**Ala-Leu**

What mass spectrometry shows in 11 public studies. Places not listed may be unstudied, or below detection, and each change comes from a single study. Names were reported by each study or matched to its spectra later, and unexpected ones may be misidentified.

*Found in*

• larva (Danio rerio); 1 study
• blood serum (Homo sapiens); 1 study
• jejunum lumen (Homo sapiens); 1 study
• HOG cells (Homo sapiens); 1 study
• intestinal lumen (Homo sapiens); 1 study
• stool (Homo sapiens); 1 study
• neutrophils (Homo sapiens); 1 study
• A549 cells (Homo sapiens); 1 study
• cecal contents (Mus musculus); 1 study
• cecal contents (Mus musculus with Eggerthella lenta); 1 study
• large intestine contents (Mus musculus); 1 study
• large intestine contents (Mus musculus with Eggerthella lenta); 1 study
• small intestine contents (Mus musculus); 1 study
• small intestine contents (Mus musculus with Eggerthella lenta); 1 study
• embryonic liver (Mus musculus); 1 study
• embryonic cerebrospinal fluid (Mus musculus); 1 study
• blood serum (Mus musculus); 1 study
• kidney (Rattus norvegicus); 1 study
• liver (Rattus norvegicus); 1 study
• adult female worms (Schistosoma mansoni); 1 study

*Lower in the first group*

• whole 7-day-old zebrafish larvae | ndufs2-/- vs wild type | 6.8-fold (n=3)